# Cct2 (T-complex protein 1 subunit beta), Mus musculus (entries 1 to 294 of 589)

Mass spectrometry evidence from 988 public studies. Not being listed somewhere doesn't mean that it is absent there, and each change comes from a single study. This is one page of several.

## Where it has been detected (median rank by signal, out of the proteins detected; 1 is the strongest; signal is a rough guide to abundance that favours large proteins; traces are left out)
- spermatocytes	#26 of 7000 (1 study)
- cortical neurons (Mus musculus with West Nile virus)	#28 of 4800 (1 study)
- head	#40 of 5800 (1 study)
- blood progenitor cells	#50 of 8300 (1 study)
- spermatogonia	#46 of 5900 (2 studies, 24 to 68)
- MPC3 cells	#31 of 2500 (1 study)
- neocortex	#47 of 5100 (1 study)
- gastruloids	#48 of 5000 (1 study)
- embryo head	#59 of 7400 (1 study)
- embryonic cerebral cortex	#59 of 6200 (2 studies, 43 to 75)
- Ba/F3 cells	#55 of 4900 (3 studies, 55 to 110)
- CLU177 cells	#51 of 4100 (1 study)
- preCFU-E bone marrow progenitors	#55 of 4400 (1 study)
- activated B cells	#75 of 7800 (2 studies, 59 to 91)
- LM3 cells	#65 of 5800 (1 study)
- retinal progenitor cells	#59 of 4700 (1 study)
- mini-oocytes	#67 of 6000 (1 study)
- round spermatids	#68 of 6100 (2 studies, 39 to 96)
- iKras PDAC cells	#67 of 5100 (1 study)
- testis	#73 of 5200 (9 studies, middle half 55 to 94)
- posterior presomitic mesoderm	#89 of 7400 (1 study)
- somites	#92 of 7500 (1 study)
- MH22a cells	#85 of 6300 (1 study)
- anterior presomitic mesoderm	#94 of 7500 (1 study)
- preMegE bone marrow progenitors	#73 of 4200 (1 study)
- activated splenocytes	#82 of 5000 (1 study)
- lung adenocarcinoma cells	#87 of 5500 (1 study)
- MutuDC cells	#97 of 6400 (1 study)
- Th2 cells	#100 of 7200 (2 studies, 87 to 120)
- lung fibroblasts	#100 of 7100 (1 study)
- muscle satellite cells	#64 of 2700 (1 study)
- neural progenitor cells	#61 of 2400 (3 studies, 39 to 140)
- ML-1 cells	#110 of 7000 (1 study)
- cytotoxic T cells	#100 of 6600 (5 studies, 81 to 120)
- NCU10K cells	#79 of 3600 (1 study)
- lens fiber cells	#64 of 2300 (1 study)
- sperm	#88 of 4200 (3 studies, 68 to 100)
- embryonic stem cells	#98 of 4900 (26 studies, middle half 60 to 170)
- B16 cells	#110 of 5600 (1 study)
- KPK cells	#89 of 3700 (1 study)
- activated CD4+ T cells	#100 of 4600 (2 studies, 84 to 120)
- pericytes	#110 of 5000 (1 study)
- NSC-34 cells	#120 of 6300 (1 study)
- AML cells	#110 of 5600 (1 study)
- bone marrow pro/pre-B cells	#98 of 4200 (1 study)
- kidney medullary cells	#99 of 4200 (1 study)
- lung tumor	#110 of 5000 (2 studies, 94 to 120)
- CT26 cells	#71 of 2100 (1 study)
- spleen T cells	#91 of 3300 (1 study)
- bone marrow-derived macrophages (Mus musculus with Mycobacterium avium)	#73 of 2100 (1 study)
- reticulocytes	#71 of 2000 (1 study)
- lymph node T cells	#130 of 7000 (1 study)
- CGR8 cells	#120 of 6000 (1 study)
- bEnd.3 cells	#120 of 5300 (2 studies, 70 to 170)
- embryo	#120 of 5400 (2 studies, 28 to 210)
- NIH-3T3 cells	#110 of 4300 (9 studies, middle half 74 to 130)
- cortical cultures (Mus musculus with Human alphaherpesvirus 1)	#110 of 4100 (1 study)
- lens	#96 of 3100 (2 studies, 82 to 110)
- mIMCD-3 cells	#120 of 5100 (2 studies, 43 to 200)
- primary myoblasts	#120 of 5000 (2 studies, 71 to 180)
- osteoclasts	#100 of 3400 (1 study)
- full-grown oocytes	#98 of 3200 (2 studies, 98 to 99)
- TtT/GF cells	#79 of 2000 (1 study)
- tail tendon	#87 of 2300 (1 study)
- blastocyst	#120 of 4200 (5 studies, 65 to 220)
- CD8+ T cells	#150 of 6500 (15 studies, middle half 110 to 200)
- activated T cells	#87 of 2300 (1 study)
- preosteoclasts	#140 of 5600 (1 study)
- T-cell blasts	#120 of 4100 (1 study)
- fibroblasts	#150 of 6400 (2 studies, 100 to 200)
- B16-F10 cells	#160 of 7400 (1 study)
- thymus	#170 of 7800 (3 studies, 69 to 420)
- B cells	#150 of 6000 (3 studies, 29 to 190)
- BV-2 cells	#150 of 6000 (5 studies, 93 to 260)
- cardiac endothelial cells	#89 of 2100 (1 study)
- neural stem cells	#120 of 3600 (4 studies, 83 to 130)
- fetal liver HSPCs	#120 of 3800 (1 study)
- intestinal organoids	#130 of 4600 (3 studies, 110 to 230)
- Neuro-2a cells	#140 of 5200 (4 studies, 110 to 270)
- Hoxb8 progenitor cells	#140 of 4800 (1 study)
- naive CD4+ T cells	#120 of 3500 (4 studies, 62 to 140)
- bone marrow monocytes	#130 of 4100 (1 study)
- RAW264.7 cells (Mus musculus with Streptococcus suis)	#110 of 2800 (1 study)
- dendritic cells	#48 of 560 (1 study)
- lung tumor-derived cells	#88 of 1800 (1 study)
- Pfa1 cells	#130 of 4100 (1 study)
- neuroblastoma tumor	#190 of 8200 (2 studies, 170 to 210)
- AML12 cells	#130 of 4100 (3 studies, 71 to 250)
- bone marrow inflammatory monocytes	#170 of 6700 (1 study)
- LSK hematopoietic stem and progenitor cells	#85 of 1500 (1 study)
- spinal cord stem cell cultures	#150 of 4900 (1 study)
- Y1 cells	#130 of 3400 (1 study)
- LLC cells	#160 of 5500 (1 study)
- spleen B cells	#170 of 5900 (2 studies, 160 to 180)
- RAW264.7 cells	#140 of 3800 (6 studies, 74 to 480)
- hepatoma cells	#210 of 8600 (1 study)
- pancreatic epithelial cells	#170 of 5400 (1 study)
- naive CD8+ T cells	#160 of 4700 (2 studies, 100 to 220)
- pulmonary artery smooth muscle cells	#110 of 2200 (1 study)
- embryonic fibroblasts	#160 of 4800 (26 studies, middle half 110 to 240)
- spinal cord neural stem cells	#170 of 5400 (1 study)
- pre-B cells	#130 of 3000 (2 studies, 77 to 180)
- germinal vesicle oocytes	#150 of 3800 (2 studies, 140 to 150)
- small cell lung cancer cells	#180 of 5700 (1 study)
- C2C12 cells	#190 of 6100 (2 studies, 150 to 240)
- pancreatic cancer organoids	#180 of 5100 (1 study)
- MEF cells	#180 of 5100 (1 study)
- cortico-hippocampal neurons	#160 of 3800 (1 study)
- cortical cultures	#140 of 2700 (2 studies, 100 to 160)
- CD4+ T cells	#200 of 6100 (9 studies, middle half 180 to 290)
- peripheral nerve	#140 of 2900 (1 study)
- granulosa cells	#150 of 3200 (1 study)
- oocytes and preimplantation embryos	#140 of 2600 (1 study)
- T cells	#190 of 5100 (4 studies, 140 to 280)
- Hoxb8-FL cells	#140 of 2600 (1 study)
- skin fibroblasts	#200 of 5400 (1 study)
- cultured hippocampal neurons	#180 of 4400 (1 study)
- 3T3-L1 adipocytes	#150 of 3000 (1 study)
- pluripotent stem cells	#240 of 7000 (1 study)
- 8-cell embryo	#120 of 1900 (4 studies, 87 to 190)
- prefrontal cortex	#220 of 5600 (4 studies, 150 to 310)
- Th17 cells	#200 of 4600 (2 studies, 46 to 350)
- natural killer cells	#200 of 4600 (2 studies, 170 to 220)
- peritoneal mast cells	#200 of 4700 (1 study)
- late 2-cell embryo	#210 of 5200 (2 studies, 200 to 230)
- mixed forebrain culture	#170 of 3300 (1 study)
- 1-cell embryo	#130 of 2000 (2 studies, 130 to 140)
- primary neurons	#210 of 5000 (2 studies, 180 to 240)
- BMA3.1A7 cells	#220 of 5500 (1 study)
- PMJ2-R cells	#58 of 370 (1 study)
- peritoneal exudate cells	#210 of 4700 (1 study)
- 2-cell embryo	#130 of 1800 (2 studies, 120 to 140)
- E0771 cells	#240 of 6000 (1 study)
- cardiac outflow tract	#240 of 6200 (1 study)
- cortical projection neurons	#120 of 1400 (1 study)
- diaphragm	#240 of 6100 (1 study)
- neural retina	#240 of 6200 (2 studies, 100 to 380)
- 4-cell embryo	#130 of 1700 (4 studies, 120 to 220)
- lymph node fibroblastic reticular cells	#160 of 2800 (1 study)
- late 1-cell embryo	#230 of 5200 (2 studies, 220 to 240)
- midbrain	#230 of 5100 (1 study)
- marginal zone B cells	#220 of 4900 (1 study)
- hematopoietic progenitor cells	#260 of 6600 (1 study)
- reprogrammed hepatocytes	#200 of 3800 (1 study)
- splenic marginal zone B cells	#230 of 4900 (1 study)
- IMG microglial cells	#290 of 7700 (2 studies)
- liver endothelial cells	#210 of 4100 (1 study)
- morula	#160 of 2400 (4 studies, 110 to 390)
- cancer-associated fibroblasts	#250 of 5500 (1 study)
- cortical neurons	#230 of 4900 (9 studies, middle half 110 to 260)
- liver sinusoidal endothelial cells	#270 of 6500 (1 study)
- ovary	#280 of 6900 (2 studies, 240 to 330)
- hepatocellular carcinoma tumor	#110 of 1100 (1 study)
- N9 microglia	#270 of 6300 (1 study)
- immortalized macrophages	#200 of 3400 (2 studies, 72 to 330)
- colon (Mus musculus with Citrobacter rodentium)	#240 of 4700 (1 study)
- olfactory bulb	#210 of 3600 (3 studies, 160 to 270)
- MII oocytes	#210 of 3800 (4 studies, 110 to 230)
- cortical astrocytes	#220 of 3900 (2 studies, 100 to 330)
- dorsal root ganglion	#310 of 7900 (3 studies, 98 to 380)
- nucleus pulposus	#230 of 4300 (1 study)
- distal colon	#280 of 6000 (1 study)
- proximal colon	#280 of 5900 (1 study)
- cochlea	#130 of 1300 (1 study)
- leukemia stem cells	#280 of 6100 (2 studies, 160 to 400)
- bone marrow neutrophils	#220 of 3700 (4 studies, 130 to 620)
- glomeruli	#360 of 9700 (1 study)
- embryonic heart ventricle	#82 of 500 (1 study)
- forebrain	#250 of 4700 (2 studies, 220 to 290)
- tenocytes	#290 of 6200 (1 study)
- hematopoietic stem cells	#150 of 1500 (3 studies, 32 to 390)
- cortical thymic epithelial cells	#200 of 2900 (1 study)
- oocytes	#170 of 2000 (8 studies, middle half 130 to 230)
- hippocampal neurons	#320 of 7300 (2 studies, 300 to 340)
- metaphase II oocytes	#150 of 1600 (1 study)
- spleen	#300 of 6100 (13 studies, middle half 170 to 370)
- aortic arch	#160 of 1700 (1 study)
- splenic CD4+ T cells	#160 of 1700 (1 study)
- ventral tegmental area	#220 of 3200 (1 study)
- pancreatic islets	#290 of 5700 (6 studies, 140 to 460)
- Pfa1 embryonic fibroblasts	#170 of 1900 (1 study)
- hippocampal slice culture	#160 of 1800 (1 study)
- KP-1 cells	#230 of 3600 (1 study)
- small intestine	#280 of 5200 (3 studies, 180 to 500)
- calvarial osteoblasts	#270 of 4800 (1 study)
- blood basophils	#240 of 3700 (1 study)
- Hoxb8-derived neutrophils	#240 of 3900 (1 study)
- dorsal root ganglion macrophages	#170 of 1900 (1 study)
- frontal cortex	#260 of 4200 (3 studies, 250 to 430)
- forearm bone	#320 of 6400 (1 study)
- monocytic MDSCs	#180 of 1900 (1 study)
- retina	#220 of 3000 (16 studies, middle half 200 to 400)
- spinal cord macrophages	#370 of 8400 (1 study)
- bone marrow-derived macrophages	#250 of 3600 (13 studies, middle half 130 to 330)
- large intestine	#360 of 7300 (1 study)
- Hepa 1-6 cells	#330 of 6100 (2 studies, 180 to 480)
- immortalized bone marrow-derived macrophages	#280 of 4400 (5 studies, 85 to 350)
- back skin	#260 of 3600 (1 study)
- suprachiasmatic nucleus	#170 of 1500 (1 study)
- J774A.1 cells	#340 of 5900 (1 study)
- muscle	#260 of 3500 (3 studies, 220 to 360)
- EpH4 cells	#190 of 1800 (1 study)
- induced regulatory T cells	#280 of 3800 (1 study)
- lung neutrophils	#280 of 4000 (2 studies, 210 to 360)
- colon tuft cells	#130 of 830 (1 study)
- cerebral cortex	#300 of 4400 (16 studies, middle half 270 to 420)
- colon crypt stem cells	#180 of 1600 (1 study)
- podocytes	#340 of 5500 (2 studies, 210 to 470)
- pancreatic cancer cells	#390 of 7100 (1 study)
- type II pneumocytes	#190 of 1600 (1 study)
- cultured microglia	#390 of 7000 (1 study)
- thalamus	#340 of 5200 (2 studies, 310 to 360)
- pelvis	#370 of 6100 (1 study)
- C2C12 myoblasts	#200 of 1700 (1 study)
- alveolar macrophages	#300 of 4000 (1 study)
- rod photoreceptors	#160 of 1100 (1 study)
- alveolar type 2 cells	#300 of 3700 (1 study)
- pancreatic beta cells	#250 of 2700 (2 studies, 150 to 350)
- brain	#320 of 4400 (48 studies, middle half 250 to 450)
- Hoxb8-derived macrophages	#350 of 5100 (2 studies, 320 to 380)
- bone marrow-derived dendritic cells (Mus musculus with Murine coronavirus)	#250 of 2600 (1 study)
- cecum	#320 of 4200 (1 study)
- striatum	#340 of 4700 (11 studies, middle half 260 to 450)
- colon	#290 of 3300 (12 studies, middle half 250 to 460)
- MIN6 cells	#380 of 5600 (2 studies, 170 to 600)
- forepaw	#310 of 3500 (1 study)
- forebrain excitatory neurons	#360 of 4700 (1 study)
- macrophages	#390 of 5500 (2 studies, 320 to 460)
- bone marrow stromal cells	#150 of 800 (1 study)
- hippocampus	#340 of 4100 (49 studies, middle half 270 to 480)
- calvaria	#360 of 4600 (1 study)
- epididymal white adipose tissue	#370 of 4800 (5 studies, 250 to 820)
- lung	#380 of 5000 (22 studies, middle half 270 to 590)
- RIL-175 cells	#240 of 1900 (1 study)
- corpus callosum	#390 of 5100 (2 studies, 300 to 480)
- γδT17 cells	#430 of 6100 (1 study)
- sublingual gland	#340 of 3900 (1 study)
- bone marrow-derived dendritic cells	#300 of 2900 (2 studies, 280 to 310)
- spinal cord	#320 of 3300 (6 studies, 190 to 670)
- gonadal adipose tissue	#450 of 6400 (1 study)
- Renca cells	#170 of 920 (1 study)
- cone photoreceptors	#190 of 1100 (1 study)
- left atrium	#410 of 5300 (2 studies, 320 to 500)
- mammary tumor cells	#300 of 2800 (2 studies, 42 to 560)
- right atrium	#430 of 5500 (2 studies, 330 to 530)
- brainstem	#410 of 5000 (2 studies, 320 to 490)
- hypothalamus	#360 of 3900 (9 studies, middle half 280 to 490)
- colon epithelial cells	#400 of 4700 (5 studies, 67 to 480)
- colon enterocytes	#230 of 1500 (1 study)
- colonic mucus	#230 of 1500 (1 study)
- astrocytes	#500 of 6800 (2 studies, 160 to 840)
- medial prefrontal cortex	#300 of 2400 (1 study)
- stomach	#540 of 7700 (3 studies, 400 to 690)
- GT1-7 cells	#380 of 3700 (1 study)
- inhibitory forebrain neurons	#380 of 3800 (1 study)
- gastric epithelial cells	#420 of 4400 (1 study)
- C2C12 myotubes	#390 of 3700 (4 studies, 220 to 600)
- paw skin	#530 of 6900 (2 studies, 460 to 600)
- jejunum	#430 of 4500 (4 studies, 280 to 1800)
- colon secretory progenitor cells	#220 of 1100 (1 study)
- intestinal epithelial cells	#550 of 7300 (1 study)
- colon absorptive progenitor cells	#260 of 1600 (1 study)
- cerebellum	#390 of 3500 (12 studies, middle half 310 to 450)
- circle of Willis	#420 of 4000 (1 study)
- intestinal smooth muscle	#210 of 960 (1 study)
- pancreas	#480 of 4800 (4 studies, 310 to 770)
- bone marrow	#360 of 2600 (5 studies, 180 to 510)
- femur	#420 of 3700 (2 studies, 340 to 510)
- submandibular gland	#440 of 3900 (1 study)
- mast cells	#570 of 6600 (1 study)
- lineage-negative bone marrow cells	#440 of 4000 (1 study)
- nucleus accumbens	#290 of 1700 (4 studies, 250 to 330)
- hippocampal CA pyramidal cell layer	#440 of 3800 (1 study)
- ventral mesencephalon	#280 of 1500 (1 study)
- peritoneal macrophages	#600 of 6800 (1 study)
- small intestine epithelium	#470 of 4200 (2 studies, 430 to 510)
- medial forebrain bundle	#280 of 1500 (1 study)
- microglia	#550 of 5600 (10 studies, middle half 440 to 680)
- liver	#490 of 4400 (98 studies, middle half 340 to 660)
- heart left ventricle	#390 of 2900 (7 studies, 220 to 480)
- rectus femoris muscle	#380 of 2700 (1 study)
- glomerular endothelial cells	#470 of 4000 (1 study)
- Paneth cells	#510 of 4600 (1 study)
- dentate gyrus granule cell layer	#460 of 3700 (1 study)
- sciatic nerve	#550 of 5500 (6 studies, 160 to 730)
- MC3T3 cells	#170 of 480 (1 study)
- hepatocytes	#460 of 3600 (6 studies, 220 to 1700)
- visceral adipose tissue	#610 of 6300 (2 studies, 520 to 700)
- renal proximal tubule cells	#350 of 2000 (1 study)
- kidney	#540 of 4800 (28 studies, middle half 330 to 600)
- lung endothelial cells	#240 of 900 (1 study)
- cortex	#390 of 2500 (5 studies, 260 to 1300)
- ileum	#320 of 1600 (3 studies, 230 to 370)
- left ventricle	#560 of 4700 (6 studies, 370 to 1500)